# Kdr – Vascular endothelial growth factor receptor 2 in Mus musculus [P35918]

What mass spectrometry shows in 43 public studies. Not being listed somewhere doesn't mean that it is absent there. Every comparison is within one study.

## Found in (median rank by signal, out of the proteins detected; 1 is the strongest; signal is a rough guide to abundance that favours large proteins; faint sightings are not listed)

* subcutaneous adipose tissue | rank 1100 of 8700 (1 study)
* visceral adipose tissue | rank 1200 of 8700 (1 study)
* liver endothelial cells | rank 1000 of 4100 (1 study)
* kidney glomerulus | rank 1500 of 8800 (1 study)
* glomerular endothelial cells | rank 1100 of 4000 (1 study)
* glomeruli | rank 2100 of 9700 (1 study)
* blood plasma | rank 900 of 1400 (3 studies, 570 to 1400)
* brown adipose tissue | rank 1900 of 6300 (2 studies, 1000 to 2800)
* glomerulus | rank 2200 of 6200 (4 studies, 1400 to 2900)
* liver sinusoidal endothelial cells | rank 3100 of 6500 (1 study)
* lung | rank 3400 of 6800 (10 studies, middle half 3300 to 4400)
* cortical GFP-negative cells | rank 2900 of 4700 (1 study)
* retina | rank 4000 of 7500 (2 studies, 3400 to 4700)
* bEnd.3 cells | rank 3400 of 5300 (2 studies, 3100 to 3800)
* cardiomyocytes | rank 3800 of 5500 (1 study)
* brain endothelial cells | rank 4700 of 7200 (1 study)
* jejunum | rank 4900 of 7600 (2 studies, 3200 to 6600)

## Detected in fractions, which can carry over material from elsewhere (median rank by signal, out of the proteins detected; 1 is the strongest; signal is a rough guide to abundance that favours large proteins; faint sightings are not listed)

* dermal microvascular endothelial cells, extracellular vesicles | rank 72 of 3300 (1 study)
* small intestinal epithelial cells, membranes | rank 1800 of 6400 (1 study)

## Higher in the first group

* Compound 27 Elovl1 inhibitor (7 days) vs vehicle, in membrane fraction of bone marrow cells from INR leukemic mice co-cultured with bone marrow endothelial cells: 2.3× (n=3)
* cold (5 °C) vs thermoneutral (30 °C), 3 weeks, in subcutaneous white adipose tissue of male C57BL/6J mice: 1.8× (n=5)

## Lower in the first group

* day 3 vs day 0 of reprogramming, wild-type, in mouse embryonic fibroblasts and early iPSC colonies during reprogramming with Yamanaka factors: 2.2× (n=3)
* day 3 vs day 0 of reprogramming, CYLD-deficient, in mouse embryonic fibroblasts and early iPSC colonies during reprogramming with Yamanaka factors: 3.3× (n=3)
* hepatocyte Tsc1 knockout with RagA GTP vs wild type, in livers of adult female mice after 24 h fasting: 1.4× (n=4)
* bleomycin-induced fibrosis at day 28 vs healthy day 0, in lung tissue of mice: 1.5× (n=4)
* bleomycin (21 days) vs PBS, in wild type, in lung of adult C57BL/6J mice: 1.5× (n=3)

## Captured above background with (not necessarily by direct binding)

* FZD4-BioID pull-down vs GFP-BioID pull-down, in streptavidin pull-downs of V5-FZD4-BioID from mouse bEnd.3 brain endothelial cells vs streptavidin pull-downs of GFP-BioID from mouse bEnd.3 brain endothelial cells: 5.1× (n=2)
* LysoTag lysosome IP vs mock IP, wild-type VPS35, in anti-HA pull-downs from immortalized mouse embryonic fibroblasts: quantified only in WT lysosome IP (n=6)
* LysoTag lysosome IP vs mock IP, VPS35 D620N, in anti-HA pull-downs from immortalized mouse embryonic fibroblasts: 9.8× (n=6)

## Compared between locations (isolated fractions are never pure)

* brain capillary fraction vs whole brain lysate, in Mus musculus: 6.5× higher (n=4)
* lung vs liver, ZT7, in Mus musculus nuclear extract: 4× higher (n=3)
* lung vs liver, ZT10, in Mus musculus nuclear extract: 6.4× higher (n=3)
* nucleus vs whole cell input, in mouse neural stem cells: 2.6× higher (n=4)